# Sus scrofa DHCR24, 24-dehydrocholesterol reductase

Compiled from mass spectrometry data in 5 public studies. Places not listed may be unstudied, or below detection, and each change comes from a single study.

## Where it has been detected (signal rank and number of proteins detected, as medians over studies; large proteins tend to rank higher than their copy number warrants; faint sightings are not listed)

  liver  rank 1100 of 3700 (2 studies, 890 to 1300)
  pancreas  rank 3100 of 6000 (1 study)
  granulosa cells  rank 2700 of 4300 (1 study)
  anterior pituitary cells  rank 3300 of 6400 (1 study)